## PG 18:3_18:3

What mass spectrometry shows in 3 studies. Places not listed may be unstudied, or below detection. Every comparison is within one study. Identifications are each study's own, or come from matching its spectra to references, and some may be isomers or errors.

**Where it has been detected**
• aerial parts (Arabidopsis thaliana)	1 study
• shoot (Arabidopsis thaliana)	1 study
• skeletal muscle (Danio rerio)	1 study
• fruit (Fragaria x ananassa)	1 study
• leaf (Lactuca sativa)	1 study
• leaf (Ocimum basilicum)	1 study
• aerial parts (Oryza sativa)	1 study
• aerial parts (Solanum melongena)	1 study